PA2197 (Enoyl reductase (ER) domain-containing protein), Pseudomonas aeruginosa

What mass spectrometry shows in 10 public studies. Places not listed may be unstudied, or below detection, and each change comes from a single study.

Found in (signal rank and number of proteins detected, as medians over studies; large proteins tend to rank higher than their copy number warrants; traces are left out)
  cultured cells (Pseudomonas aeruginosa with Pseudomonas phage WCHPA-P1): #670 of 3400 (1 study)
  cultured cells: #830 of 3100 (8 studies, middle half 690 to 1100)
  cultured cells (Pseudomonas aeruginosa with Pseudomonas phage phiKZ): #950 of 3000 (2 studies, 660 to 1200)